Arabidopsis thaliana Cytochrome c oxidase subunit 5C-2 (At3g62400)

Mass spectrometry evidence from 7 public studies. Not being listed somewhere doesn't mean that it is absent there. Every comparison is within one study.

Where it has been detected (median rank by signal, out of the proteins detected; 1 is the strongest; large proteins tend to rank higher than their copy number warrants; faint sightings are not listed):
• seed; no. 1200 of 7800 (1 study)
• leaf; no. 2100 of 3700 (1 study)
• whole plant; no. 3400 of 7500 (2 studies, 1200 to 5600)

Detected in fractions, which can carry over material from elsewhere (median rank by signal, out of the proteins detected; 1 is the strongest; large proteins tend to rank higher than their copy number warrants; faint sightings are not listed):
• pollen, mitochondria; no. 160 of 880 (1 study)

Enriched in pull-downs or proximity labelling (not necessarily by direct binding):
• streptavidin pull-downs of mitochondria from Arabidopsis thaliana root cell cultures; MTF BirA mitochondrial pull-down vs wild-type control pull-down: 2.4x (n=3)
• streptavidin pull-downs from 7-day-old Arabidopsis thaliana seedlings expressing TurboID-Venus-ROP6 vs streptavidin pull-downs from 7-day-old Arabidopsis thaliana seedlings expressing TurboID-YFP; TurboID-ROP6 pull-down vs TurboID-YFP alone, both mock-treated: quantified only in ROP6 mock (n=3)